**Whole-cell proteome of cultured rat cortical neurons transduced with a control shRNA [1-388 of 4660]**

Cortical neurons from rat brain were grown in culture and transduced with a lentivirus carrying a non-targeting control shRNA. Whole-cell protein was digested and measured by label-free mass spectrometry. The result gives a baseline inventory of what these cultured neurons contain.

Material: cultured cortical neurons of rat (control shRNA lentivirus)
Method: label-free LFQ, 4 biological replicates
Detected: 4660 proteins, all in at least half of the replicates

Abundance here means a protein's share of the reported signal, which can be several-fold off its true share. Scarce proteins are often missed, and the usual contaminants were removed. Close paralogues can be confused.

rank,gene,name,abundance (%)
1,Tuba1a/Tuba3a,Tubulin alpha-1A chain,3.1
2,Tubb4b,Tubulin beta-4B chain,3
3,Actg1,"Actin, cytoplasmic 2",2.4
4,Dpysl3,Dihydropyrimidinase-related protein 3,1.1
5,Tubb2a,Tubulin beta-2A chain,1
6,Hspa8,Heat shock cognate 71 kDa protein,1
7,Gapdh,Glyceraldehyde-3-phosphate dehydrogenase,0.91
8,Hsp90ab1,Heat shock protein HSP 90-beta,0.83
9,Sptan1,"Spectrin alpha chain, non-erythrocytic 1",0.82
10,Dpysl2,Dihydropyrimidinase-related protein 2,0.82
11,Dync1h1,Cytoplasmic dynein 1 heavy chain 1,0.81
12,Vim,Vimentin,0.79
13,Gfap,Glial fibrillary acidic protein,0.71
14,Map1b,Microtubule-associated protein 1B,0.7
15,Ywhae,14-3-3 protein epsilon,0.69
16,Atp5f1b,"ATP synthase F(1) complex catalytic subunit beta, mitochondrial",0.67
17,Atp1a3,Sodium/potassium-transporting ATPase subunit alpha-3,0.66
18,Fasn,Fatty acid synthase,0.65
19,Crmp1,Dihydropyrimidinase-related protein 1,0.63
20,Map2,Microtubule-associated protein 2,0.63
21,Dpysl5,Dihydropyrimidinase-related protein 5,0.61
22,Atp5f1a,"ATP synthase F(1) complex subunit alpha, mitochondrial",0.57
23,Ckb,Creatine kinase B-type,0.57
24,Eef1a1,Elongation factor 1-alpha 1,0.55
25,Cltc,Clathrin heavy chain 1,0.55
26,H2ac25,Histone H2A type 3,0.54
27,Eno1,Alpha-enolase,0.54
28,Tubb3,Tubulin beta-3 chain,0.51
29,Ncam1,Neural cell adhesion molecule 1,0.51
30,Sptbn1,Spectrin beta chain,0.49
31,A0A0G2K1L8,,0.47
32,Hspd1,"60 kDa heat shock protein, mitochondrial",0.44
33,Uchl1,Ubiquitin carboxyl-terminal hydrolase isozyme L1,0.42
34,Myh10,Myosin-10,0.42
35,Hist1h2bh,Histone H2B,0.42
36,Tubb5,Tubulin beta-5 chain,0.39
37,Mdh2,"Malate dehydrogenase, mitochondrial",0.39
38,Hspa5,Endoplasmic reticulum chaperone BiP,0.38
39,Vcp,Transitional endoplasmic reticulum ATPase,0.37
40,Hsp90aa1,Heat shock protein HSP 90-alpha,0.37
41,Ywhaz,14-3-3 protein zeta/delta,0.36
42,Ppia,Peptidyl-prolyl cis-trans isomerase A,0.36
43,Hspa9,"Stress-70 protein, mitochondrial",0.35
44,Gap43,Neuromodulin,0.33
45,Uba1,Ubiquitin-like modifier-activating enzyme 1,0.33
46,Aco2,"Aconitate hydratase, mitochondrial",0.33
47,Cfl1,Cofilin-1,0.32
48,Aldoa,Fructose-bisphosphate aldolase A,0.32
49,H4c2,Histone H4,0.32
50,Mapt,Microtubule-associated protein,0.31
51,Hnrnpa2b1,Heterogeneous nuclear ribonucleoproteins A2/B1,0.3
52,Ywhag,14-3-3 protein gamma,0.3
53,Pkm,Pyruvate kinase PKM,0.29
54,Ppp2r1a,Protein phosphatase 2 scaffold subunit A alpha,0.29
55,Stxbp1,Syntaxin-binding protein 1,0.29
56,Eef2,Elongation factor 2,0.27
57,Gnao1,Guanine nucleotide-binding protein G(o) subunit alpha,0.26
58,Marcks,Myristoylated alanine-rich C-kinase substrate,0.26
59,Hnrnpk,Heterogeneous nuclear ribonucleoprotein K,0.25
60,Cxadr,Coxsackievirus and adenovirus receptor homolog,0.25
61,Pebp1,Phosphatidylethanolamine-binding protein 1,0.25
62,Gdi2,Rab GDP dissociation inhibitor beta,0.25
63,Ldha,L-lactate dehydrogenase A chain,0.25
64,Pdia3,Protein disulfide-isomerase A3,0.25
65,Cs,"Citrate synthase, mitochondrial",0.24
66,Stmn1,Stathmin,0.24
67,Matr3,Matrin-3,0.24
68,Tpi1,Triosephosphate isomerase,0.23
69,Hnrnpu,Heterogeneous nuclear ribonucleoprotein U,0.22
70,Gdi1,Rab GDP dissociation inhibitor alpha,0.21
71,Dclk1,Doublecortin-like kinase 1,0.21
72,Gnb1,Guanine nucleotide-binding protein G(I)/G(S)/G(T) subunit beta-1,0.2
73,Hnrnpl,Heterogeneous nuclear ribonucleoprotein L,0.2
74,Cct5,T-complex protein 1 subunit epsilon,0.2
75,Mdh1,"Malate dehydrogenase, cytoplasmic",0.2
76,Slc25a5,ADP/ATP translocase 2,0.2
77,Hspa4,Heat shock 70 kDa protein 4,0.2
78,Ank2,Ankyrin 2,0.19
79,Cct8,T-complex protein 1 subunit theta,0.19
80,Dbn1,Drebrin,0.19
81,Hsp90b1,Endoplasmin,0.18
82,Stip1,Stress-induced-phosphoprotein 1,0.18
83,Vdac1,Non-selective voltage-gated ion channel VDAC1,0.18
84,Tkt,Transketolase,0.17
85,Ywhaq,14-3-3 protein theta,0.17
86,Cct3,T-complex protein 1 subunit gamma,0.17
87,Rtn4,Reticulon-4,0.17
88,Hnrnph1,Heterogeneous nuclear ribonucleoprotein H,0.17
89,Cct2,T-complex protein 1 subunit beta,0.16
90,Canx,Calnexin,0.16
91,Calr,Calreticulin,0.16
92,Gpm6a,Neuronal membrane glycoprotein M6-a,0.16
93,P4hb,Protein disulfide-isomerase,0.16
94,Dbi,Acyl-CoA-binding protein,0.16
95,Fscn1,Fascin,0.16
96,Eno2,Gamma-enolase,0.16
97,Prdx2,Peroxiredoxin-2,0.16
98,Tpm3,Tropomyosin alpha-3 chain,0.16
99,Fabp5,Fatty acid-binding protein 5,0.16
100,Eif4a1,RNA helicase,0.15
101,Cct6a,T-complex protein 1 subunit zeta,0.15
102,Hk1,Hexokinase-1,0.15
103,Atp1b1,Sodium/potassium-transporting ATPase subunit beta-1,0.15
104,Rps27a/Uba52/Ubb/…,Ubiquitin-ribosomal protein eS31 fusion protein,0.15
105,Ywhah,14-3-3 protein eta,0.15
106,Pgk1,Phosphoglycerate kinase 1,0.15
107,Kif5c,Kinesin heavy chain isoform 5C,0.15
108,Macf1,Microtubule-actin cross-linking factor 1,0.15
109,Glul,Glutamine synthetase,0.14
110,Atp6v1a,V-type proton ATPase catalytic subunit A,0.14
111,Nsf,Vesicle-fusing ATPase,0.14
112,Cct4,T-complex protein 1 subunit delta,0.14
113,Aars1,"Alanine--tRNA ligase, cytoplasmic",0.14
114,Ywhab,14-3-3 protein beta/alpha,0.14
115,Camk2b,Calcium/calmodulin-dependent protein kinase type II subunit beta,0.14
116,Ddx5,Probable ATP-dependent RNA helicase DDX5,0.14
117,Tcp1,T-complex protein 1 subunit alpha,0.14
118,Myo5a,Unconventional myosin-Va,0.14
119,Hnrnpa1,Heterogeneous nuclear ribonucleoprotein A1,0.14
120,Hint1,Adenosine 5'-monophosphoramidase HINT1,0.14
121,Sod1,Superoxide dismutase [Cu-Zn],0.13
122,Slc3a2,Amino acid transporter heavy chain SLC3A2,0.13
123,Rps3a,Small ribosomal subunit protein eS1,0.13
124,Prdx6,Peroxiredoxin-6,0.13
125,Nme1,Nucleoside diphosphate kinase A,0.13
126,Cct7,T-complex protein 1 subunit eta,0.13
127,Npepps,Aminopeptidase,0.13
128,Tmsb4x,Thymosin beta-4,0.13
129,Ap2b1,AP-2 complex subunit beta,0.12
130,Hnrnpm,Heterogeneous nuclear ribonucleoprotein M,0.12
131,Hnrnpa3,Heterogeneous nuclear ribonucleoprotein A3,0.12
132,A0A0G2K8K0,,0.12
133,Gpi,Glucose-6-phosphate isomerase,0.12
134,Got2,"Aspartate aminotransferase, mitochondrial",0.12
135,Pgam1,Phosphoglycerate mutase 1,0.12
136,H1f2,"H1.2 linker histone, cluster member",0.12
137,Atp6v1b2,"V-type proton ATPase subunit B, brain isoform",0.12
138,Atp5pd,"ATP synthase peripheral stalk subunit d, mitochondrial",0.12
139,Idh1,Isocitrate dehydrogenase [NADP] cytoplasmic,0.12
140,Sptbn2,"Spectrin beta chain, non-erythrocytic 2",0.11
141,Hnrnpd,Heterogeneous nuclear ribonucleoprotein D0,0.11
142,Klc1,Kinesin light chain 1,0.11
143,Dnm1,Dynamin-1,0.11
144,Hist2h3c2,Histone H3,0.11
145,Eprs1,Bifunctional glutamate/proline--tRNA ligase,0.11
146,Rpl4,Large ribosomal subunit protein uL4,0.11
147,Cntn1,Contactin-1,0.11
148,Lrpprc,"Leucine-rich PPR motif-containing protein, mitochondrial",0.11
149,Prdx1,Peroxiredoxin-1,0.11
150,Tufm,"Elongation factor Tu, mitochondrial",0.11
151,Eif5a,Eukaryotic translation initiation factor 5A-1,0.1
152,Usp5,Ubiquitin carboxyl-terminal hydrolase,0.1
153,Uqcrc2,"Cytochrome b-c1 complex subunit 2, mitochondrial",0.1
154,Npm1,Nucleophosmin,0.1
155,Map1a,Microtubule-associated protein 1A,0.1
156,Glud1,"Glutamate dehydrogenase 1, mitochondrial",0.1
157,Actn4,Alpha-actinin-4,0.1
158,Smad1/Smad5,Mothers against decapentaplegic homolog 1,0.1
159,Hspe1,"10 kDa heat shock protein, mitochondrial",0.1
160,Pdia6,Protein disulfide-isomerase A6,0.1
161,Cand1,Cullin-associated NEDD8-dissociated protein 1,0.1
162,Slc25a4,ADP/ATP translocase 1,0.099
163,Rplp2,Large ribosomal subunit protein P2,0.099
164,Acat1,"Acetyl-CoA acetyltransferase, mitochondrial",0.098
165,Ina,Alpha-internexin,0.098
166,Stx1b,Syntaxin-1B,0.098
167,Lmnb1,Lamin-B1,0.097
168,Got1,"Aspartate aminotransferase, cytoplasmic",0.097
169,Dctn2,Dynactin subunit 2,0.097
170,Uqcrc1,"Cytochrome b-c1 complex subunit 1, mitochondrial",0.096
171,Mif,Macrophage migration inhibitory factor,0.096
172,Dctn1,Dynactin subunit 1,0.095
173,Actr3,Actin-related protein 3,0.095
174,Eef1g,Elongation factor 1-gamma,0.093
175,Gstp1,Glutathione S-transferase P,0.092
176,Aldoc,Fructose-bisphosphate aldolase C,0.092
177,Eef1b2,Elongation factor 1-beta,0.092
178,Calm3/Calm2/Calm1,Calmodulin-3,0.091
179,Immt,MICOS complex subunit Mic60,0.091
180,Ldhb,L-lactate dehydrogenase B chain,0.09
181,Atp1a1,Sodium/potassium-transporting ATPase subunit alpha-1,0.09
182,Ran/Rasl2-9,GTP-binding nuclear protein Ran,0.09
183,Atp5pf,"ATP synthase peripheral stalk subunit F6, mitochondrial",0.09
184,Fabp7,"Fatty acid-binding protein, brain",0.089
185,Ncl,Nucleolin,0.088
186,Dcx,Neuronal migration protein doublecortin,0.088
187,Marcksl1,MARCKS-related protein,0.088
188,Gnb2,Guanine nucleotide-binding protein G(I)/G(S)/G(T) subunit beta-2,0.088
189,Prkar2b,cAMP-dependent protein kinase type II-beta regulatory subunit,0.087
190,Rpl6,Large ribosomal subunit protein eL6,0.086
191,Rps2,Small ribosomal subunit protein uS5,0.086
192,Serpinh1,,0.085
193,Phgdh,D-3-phosphoglycerate dehydrogenase,0.085
194,Pabpc1,Polyadenylate-binding protein 1,0.085
195,Acly,ATP-citrate synthase,0.085
196,Wdr1,WD repeat-containing protein 1,0.083
197,Rplp0,Large ribosomal subunit protein uL10,0.083
198,Dlat,"Dihydrolipoyllysine-residue acetyltransferase component of pyruvate dehydrogenase complex, mitochondrial",0.083
199,Nars1,"Asparagine--tRNA ligase, cytoplasmic",0.083
200,Ddx3y,,0.083
201,Sdha,"Succinate dehydrogenase [ubiquinone] flavoprotein subunit, mitochondrial",0.082
202,Hadha,"Trifunctional enzyme subunit alpha, mitochondrial",0.082
203,Hnrnpr,Heterogeneous nuclear ribonucleoprotein Q,0.082
204,Rps4x,Small ribosomal subunit protein eS4,0.081
205,Rpn1,Dolichyl-diphosphooligosaccharide--protein glycosyltransferase subunit 1,0.081
206,Yars1,"Tyrosine--tRNA ligase, cytoplasmic",0.081
207,Syn1,Synapsin-1,0.08
208,Rpsa,Small ribosomal subunit protein uS2,0.08
209,L1cam,Neural cell adhesion molecule L1,0.08
210,Rab1A,Ras-related protein Rab-1A,0.08
211,Psmd2,26S proteasome non-ATPase regulatory subunit 2,0.08
212,Ndufs1,"NADH-ubiquinone oxidoreductase 75 kDa subunit, mitochondrial",0.079
213,Ap2a2,AP-2 complex subunit alpha-2,0.079
214,Pygb,"Glycogen phosphorylase, brain form",0.079
215,Scrn1,Secernin-1,0.079
216,Syt1,Synaptotagmin-1,0.079
217,Rpl7,Large ribosomal subunit protein uL30,0.078
218,Atp2b1,Plasma membrane calcium-transporting ATPase 1,0.078
219,Nme2,Nucleoside diphosphate kinase B,0.078
220,Hyou1,Hypoxia up-regulated protein 1,0.078
221,Atp5pb,"ATP synthase peripheral stalk subunit b, mitochondrial",0.077
222,Clip2,CAP-Gly domain-containing linker protein 2,0.077
223,Gls,"Glutaminase kidney isoform, mitochondrial",0.077
224,Rac1,Ras-related C3 botulinum toxin substrate 1,0.076
225,Txn,Thioredoxin,0.076
226,Akr1a1,Aldo-keto reductase family 1 member A1,0.076
227,Amph,Amphiphysin,0.076
228,Vapa,Vesicle-associated membrane protein-associated protein A,0.076
229,Dhx9,RNA helicase,0.076
230,Rufy3,Protein RUFY3,0.075
231,Dnm1l,Dynamin-1-like protein,0.075
232,Ppp2ca,Serine/threonine-protein phosphatase 2A catalytic subunit alpha isoform,0.075
233,Septin7,Septin-7,0.075
234,Dpysl4,Dihydropyrimidinase-related protein 4,0.075
235,Gnai2,Guanine nucleotide-binding protein G(i) subunit alpha-2,0.075
236,Taldo1,Transaldolase,0.075
237,Aldh18a1,,0.074
238,Gstm1,Glutathione S-transferase Mu 1,0.073
239,Arhgdia,Rho GDP-dissociation inhibitor 1,0.073
240,Apoe,Apolipoprotein E,0.073
241,Anp32a,Acidic leucine-rich nuclear phosphoprotein 32 family member A,0.072
242,Pcbp2,Poly(RC) binding protein 2,0.072
243,Psmc2,26S proteasome regulatory subunit 7,0.072
244,Rpl7a,Large ribosomal subunit protein eL8,0.072
245,Idh2,"Isocitrate dehydrogenase [NADP], mitochondrial",0.072
246,Snd1,Staphylococcal nuclease domain-containing protein 1,0.071
247,Oxct1,"Succinyl-CoA:3-ketoacid coenzyme A transferase 1, mitochondrial",0.071
248,Ppa1,inorganic diphosphatase,0.071
249,Ddx1,ATP-dependent RNA helicase DDX1,0.071
250,Gnaq,Guanine nucleotide-binding protein G(q) subunit alpha,0.071
251,Pafah1b3,Platelet-activating factor acetylhydrolase IB subunit alpha1,0.071
252,Pfn1,Profilin-1,0.071
253,Phb1,Prohibitin 1,0.071
254,Rab10,small monomeric GTPase,0.07
255,Cap1,Adenylyl cyclase-associated protein 1,0.07
256,Srsf1,Serine/arginine-rich splicing factor 1,0.07
257,Set,Protein SET,0.07
258,Hsph1,Heat shock protein 105 kDa,0.069
259,Gars1,Glycine--tRNA ligase,0.069
260,Eef1d,Elongation factor 1-delta,0.068
261,Mapre2,Microtubule-associated protein RP/EB family member 2,0.068
262,Epb41l1,Band 4.1-like protein 1,0.068
263,Ddx39b,Spliceosome RNA helicase Ddx39b,0.067
264,Psmd11,26S proteasome non-ATPase regulatory subunit 11,0.067
265,Rpl10a,Large ribosomal subunit protein uL1,0.067
266,Ube2n,Ubiquitin-conjugating enzyme E2 N,0.067
267,Ddx17,RNA helicase,0.067
268,C1qbp,"Complement component 1 Q subcomponent-binding protein, mitochondrial",0.066
269,Letm1,Mitochondrial proton/calcium exchanger protein,0.066
270,Kpnb1,Importin subunit beta-1,0.066
271,Trim28,Transcription intermediary factor 1-beta,0.065
272,Glrx3,Glutaredoxin-3,0.065
273,Atp5po,"ATP synthase peripheral stalk subunit OSCP, mitochondrial",0.065
274,Idh3a,"Isocitrate dehydrogenase [NAD] subunit alpha, mitochondrial",0.065
275,Tardbp,,0.064
276,Rtn3,Reticulon-3,0.064
277,Psmc6,26S proteasome regulatory subunit 10B,0.064
278,Vamp2,Vesicle-associated membrane protein 2,0.064
279,Nefm,Neurofilament medium polypeptide,0.064
280,Phb2,Prohibitin-2,0.064
281,Slc25a3,Solute carrier family 25 member 3,0.063
282,Camkv,CaM kinase-like vesicle-associated protein,0.063
283,Hnrnpab,Heterogeneous nuclear ribonucleoprotein A/B,0.063
284,Ipo5,Importin 5,0.063
285,Ctsb,Cathepsin B,0.063
286,H2afy2,Core histone macro-H2A,0.063
287,Cox5a,"Cytochrome c oxidase subunit 5A, mitochondrial",0.062
288,Lars1,"Leucine--tRNA ligase, cytoplasmic",0.062
289,Rack1,Small ribosomal subunit protein RACK1,0.062
290,Acot7,Cytosolic acyl coenzyme A thioester hydrolase,0.062
291,Atp2a2,Sarcoplasmic/endoplasmic reticulum calcium ATPase 2,0.062
292,Dld,"Dihydrolipoyl dehydrogenase, mitochondrial",0.062
293,Rps5,Small ribosomal subunit protein uS7,0.062
294,Oat,"Ornithine aminotransferase, mitochondrial",0.062
295,Macroh2a1,Core histone macro-H2A.1,0.061
296,Flna,,0.061
297,Lrp1,Prolow-density lipoprotein receptor-related protein 1,0.061
298,Stmn2,Stathmin-2,0.061
299,Rpl17,Large ribosomal subunit protein uL22,0.061
300,Rtn1,Reticulon-1,0.061
301,Ptges3,Prostaglandin E synthase 3,0.061
302,Arf1/Arf3,ADP-ribosylation factor 1,0.061
303,Mapre1,Microtubule-associated protein RP/EB family member 1,0.06
304,Hmgb1,High mobility group protein B1,0.06
305,Map1lc3a,Microtubule-associated protein 1 light chain 3 alpha,0.06
306,Atp6v0a1,V-type proton ATPase 116 kDa subunit a 1,0.06
307,Rpl5,Large ribosomal subunit protein uL18,0.06
308,Slc25a12,"Electrogenic aspartate/glutamate antiporter SLC25A12, mitochondrial",0.059
309,Kif2a,Kinesin-like protein,0.059
310,Myl6,Myosin light polypeptide 6,0.059
311,Nono,Non-POU domain-containing octamer-binding protein,0.059
312,Arpc1a,Actin-related protein 2/3 complex subunit 1A,0.059
313,Rpl12,Large ribosomal subunit protein uL11,0.059
314,Vdac2,Non-selective voltage-gated ion channel VDAC2,0.059
315,Vsnl1,Visinin-like protein 1,0.058
316,Rab2a,Ras-related protein Rab-2A,0.058
317,Pfkm,"ATP-dependent 6-phosphofructokinase, muscle type",0.058
318,Ak1,Adenylate kinase isoenzyme 1,0.058
319,Iars1,"Isoleucine--tRNA ligase, cytoplasmic",0.058
320,Rps9,Small ribosomal subunit protein uS4,0.058
321,Rab7a,Ras-related protein Rab-7a,0.058
322,Cat,Catalase,0.058
323,Basp1,Brain acid soluble protein 1,0.057
324,Bin1,Myc box-dependent-interacting protein 1,0.057
325,Psmd1,26S proteasome non-ATPase regulatory subunit 1,0.057
326,Acat2,"Acetyl-CoA acetyltransferase, cytosolic",0.057
327,Clta,Clathrin light chain A,0.057
328,Snca,Alpha-synuclein,0.056
329,Map4,Microtubule-associated protein,0.056
330,Tubb4a,,0.056
331,Vps35,Vacuolar protein sorting-associated protein 35,0.055
332,Shmt2,Serine hydroxymethyltransferase,0.055
333,Nap1l4,Nucleosome assembly protein 1-like 4,0.055
334,Pdha1,"Pyruvate dehydrogenase E1 component subunit alpha, somatic form, mitochondrial",0.054
335,Septin3,Neuronal-specific septin-3,0.054
336,Dnaja1,DnaJ homolog subfamily A member 1,0.054
337,Rps3,Small ribosomal subunit protein uS3,0.054
338,Rab14,Ras-related protein Rab-14,0.054
339,Ppid,Peptidyl-prolyl cis-trans isomerase D,0.053
340,Xpnpep1,Xaa-Pro aminopeptidase 1,0.053
341,Prpf8,Pre-mRNA-processing-splicing factor 8,0.053
342,Khsrp,Far upstream element-binding protein 2,0.053
343,Eef1a2,Elongation factor 1-alpha 2,0.053
344,Septin11,Septin-11,0.053
345,Rpl3,Large ribosomal subunit protein uL3,0.053
346,Add1,Alpha-adducin,0.052
347,Ranbp1,RAN binding protein 1,0.052
348,Usp9x,Ubiquitin carboxyl-terminal hydrolase,0.052
349,Psma7,Proteasome subunit alpha type-7,0.052
350,Slc1a3,Excitatory amino acid transporter 1,0.052
351,Psmc3,26S proteasome regulatory subunit 6A,0.052
352,Pdhb,"Pyruvate dehydrogenase E1 component subunit beta, mitochondrial",0.052
353,Ddah1,"N(G),N(G)-dimethylarginine dimethylaminohydrolase 1",0.051
354,Palm,Paralemmin-1,0.051
355,St13,Hsc70-interacting protein,0.051
356,Ola1,Obg-like ATPase 1,0.051
357,Rps8,Small ribosomal subunit protein eS8,0.051
358,Vars1,Valine--tRNA ligase,0.051
359,Opa1,"Dynamin-like GTPase OPA1, mitochondrial",0.051
360,Cask,Peripheral plasma membrane protein CASK,0.051
361,Psma5,Proteasome subunit alpha type-5,0.051
362,Add2,Beta-adducin,0.051
363,Ckap4,Cytoskeleton-associated protein 4,0.05
364,Pea15,Astrocytic phosphoprotein PEA-15,0.05
365,Pa2g4,Proliferation-associated protein 2G4,0.05
366,Pgrmc1,Membrane-associated progesterone receptor component 1,0.05
367,Myh9,Myosin-9,0.05
368,Copa,Coatomer subunit alpha,0.05
369,Hp1bp3,Heterochromatin protein 1-binding protein 3,0.05
370,Plcb1,"1-phosphatidylinositol 4,5-bisphosphate phosphodiesterase beta-1",0.05
371,G3bp2,Ras GTPase-activating protein-binding protein 2,0.048
372,H1-5,Histone H1.5,0.048
373,Ilf3,Interleukin enhancer-binding factor 3,0.048
374,Seh1l,,0.048
375,P56571,"ES1 protein homolog, mitochondrial",0.048
376,Rplp1,Large ribosomal subunit protein P1,0.048
377,Ctsd,Cathepsin D,0.048
378,Mapk1,Mitogen-activated protein kinase 1,0.048
379,Cttn,Src substrate cortactin,0.048
380,Pafah1b2,Platelet-activating factor acetylhydrolase IB subunit alpha2,0.048
381,Mtpn,Myotrophin,0.048
382,Rtcb,RNA-splicing ligase RtcB homolog,0.047
383,Tomm70,Mitochondrial import receptor subunit TOM70,0.047
384,Dstn,Destrin,0.047
385,Hnrnpul2,Heterogeneous nuclear ribonucleoprotein U-like 2,0.047
386,Myef2,Myelin expression factor 2,0.047
387,Snap25,Synaptosomal-associated protein 25,0.047
388,Lsamp,Limbic system-associated membrane protein,0.047

Cytoskeletal proteins lead the list: tubulins, cytoplasmic actin, spectrins and dynein, together with the neuronal collapsin response mediator proteins (Dpysl2, Dpysl3, Dpysl5, Crmp1), Map2, Map1b and Gap43. Glial fibrillary acidic protein and vimentin also rank high, which shows that astrocytes are present in these cortical cultures alongside neurons.